## SNRNP35 – U11/U12 small nuclear ribonucleoprotein 35 kDa protein in Homo sapiens

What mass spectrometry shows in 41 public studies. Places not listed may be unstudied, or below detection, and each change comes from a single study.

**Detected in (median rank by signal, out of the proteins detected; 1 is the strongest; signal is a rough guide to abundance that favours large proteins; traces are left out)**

• UT-7 cells: no. 2400 of 5900 (1 study)
• mesenchymal stem cells: no. 3300 of 7500 (1 study)
• HEK293T cells: no. 3700 of 7600 (3 studies, 3400 to 4600)
• iPSC-derived dopaminergic neurons: no. 4100 of 8800 (1 study)
• CD34+ hematopoietic stem/progenitor cells: no. 3700 of 7000 (1 study)
• mobilized peripheral blood CD34+ cells: no. 4400 of 8300 (1 study)
• Flp-In T-REx 293 cells: no. 4800 of 8300 (1 study)
• T-ALL cells: no. 4600 of 7500 (1 study)
• kidney tubular epithelial cells: no. 5400 of 9200 (1 study)
• A549 cells: no. 5000 of 7900 (1 study)
• HMC3 cells: no. 5200 of 8200 (1 study)
• A549 cells (Homo sapiens with Influenza A virus): no. 5400 of 8600 (1 study)
• CD4+ T cells: no. 5200 of 7700 (1 study)
• PSN1 cells: no. 5800 of 8900 (1 study)

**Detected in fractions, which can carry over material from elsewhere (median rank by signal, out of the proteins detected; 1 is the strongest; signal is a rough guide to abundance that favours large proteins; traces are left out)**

• HEK293 cells, Sarkosyl-soluble fraction: no. 970 of 3300 (1 study)
• foreskin fibroblasts, nucleus: no. 1300 of 4500 (1 study)

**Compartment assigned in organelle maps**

• nucleus: NCI-H1568 cells, NCI-H1975 cells, NCI-H2009 cells, NCI-H727 cells, Flp-In 293 cells, HEK293 cells
• high-density nucleosol, including ribosome: HCC827 cells, MCF7 cells, NCI-H322 cells, U251 cells

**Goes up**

• FACS-sorted erythroid cells from in vitro differentiation of human CD34+ hematopoietic stem and progenitor cells; late basophilic stage vs proerythroblast/early basophilic stage: 2-fold (n=4)
• FACS-sorted erythroid cells from in vitro differentiation of human CD34+ hematopoietic stem and progenitor cells; polychromatophilic stage vs late basophilic stage: 2.4-fold (n=4)
• human HEK293T cells; chronic heat stress 39 °C for 1 day vs 37 °C, wild type: 1.5-fold (n=3)
• human Huh7 hepatoma cells; MERS-CoV infection (24 h) vs mock: 1.3-fold (n=3)
• human IMR90 lung fibroblasts; 8 uM Bortezomib (4 h) vs untreated, proliferative cells: 1.8-fold (n=4)
• human IMR90 lung fibroblasts; 8 uM Bortezomib (4 h) vs untreated, senescent cells: 1.7-fold (n=4)
• human induced pluripotent stem cells 201B7 vs human dermal fibroblasts HDF1388 in culture; iPSC 201B7 vs parental dermal fibroblasts: 2.3-fold (n=3)
• human Ff-I01 iPSCs differentiated into hepatocyte-like cells in 2D culture; day 7 of differentiation vs day 0 iPSCs: 1.6-fold (n=3)
• human MCF-7 breast cancer cells FACS-sorted from 3D spheroids; co-culture with neural progenitor cells vs spheroids alone: 1.4-fold (n=4)
• human U251 glioblastoma cells under continuous temozolomide treatment; temozolomide for 6 days vs untreated: 2.2-fold (n=5)

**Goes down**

• human KOLF2.1J iPSCs differentiated into neurons in culture; day 14 of neuronal differentiation vs undifferentiated iPSCs: 1.8-fold (n=5)
• human KOLF2.1J iPSCs differentiated into neurons in culture; day 21 of neuronal differentiation vs undifferentiated iPSCs: 1.7-fold (n=5)
• human KOLF2.1J iPSCs differentiated into neurons in culture; day 28 of neuronal differentiation vs undifferentiated iPSCs: 2.4-fold (n=5)
• human JeKo-1 mantle cell lymphoma cells with CRISPR activation; RNF19B activation vs non-targeting control, both after CTL019 CAR-T cells: 2.3-fold (n=3)
• pancreatic cells differentiated in vitro from human embryonic stem cell line HUES8; day 59 duct-like organoids vs day 13 pancreatic progenitors: 1.3-fold (n=3)
• human ReNcell neural stem cells differentiated into neurons; day 3 vs day 0 of neuronal induction, 2D culture: 1.4-fold (n=2)
• human ReNcell neural stem cells differentiated into neurons; day 8 vs day 0 of neuronal induction, 2D culture: 1.6-fold (n=2)
• human ReNcell neural stem cells differentiated into neurons; day 18 vs day 0 of neuronal induction, 2D culture: 1.7-fold (n=2)
• human ReNcell neural stem cells differentiated into neurons; day 18 vs day 0 of neuronal induction, 3D culture: 2-fold (n=2)
• human induced pluripotent stem cell-derived retinal pigment epithelium monolayers; 12 h after enzymatic dissociation vs undissociated monolayer: 1.5-fold (n=3)
• human SH-SY5Y neuroblastoma cells; differentiation for 10 days vs undifferentiated, wild type: 2.3-fold (n=3)

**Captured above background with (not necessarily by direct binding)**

• APEX proximity-labelling streptavidin pull-downs from human HEK293 cells expressing mu-opioid receptor; EYA4-APEX vs cytosolic APEX: 6.7-fold (n=3)
• streptavidin pull-downs of biotinylated proteins from human HEK293 Flp-In T-REx cells expressing FLAG-TurboID constructs; full-length RNPS1-TurboID vs NLS-TurboID control: quantified only in RNPS1 full-length (n=4)
• streptavidin pull-downs of biotinylated proteins from human HEK293T cells expressing BioID-Myc constructs; BioID-Myc-EYA4 pull-down vs BioID-Myc alone: 3.2-fold (n=4)
• anti-myc pull-downs from human HEK293T cells; EMC1-myc (Bpa variants) pull-down vs empty vector control: 3.2-fold (n=4)
• streptavidin pull-downs from human U2OS Flp-In T-REx cells expressing TurboID fusions, induced with tetracycline for 24 h; TurboID-Δ133p53β pull-down vs TurboID alone: quantified only in Δ133p53β (n=3)

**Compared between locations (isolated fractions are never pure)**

• Homo sapiens foreskin fibroblasts; nuclear vs cytoplasmic fraction, mock-infected: quantified only in Nucleus mock (n=3)
• Homo sapiens HEK293F cells; nuclear fraction vs cytoplasmic fraction: quantified only in nucleus input (n=4)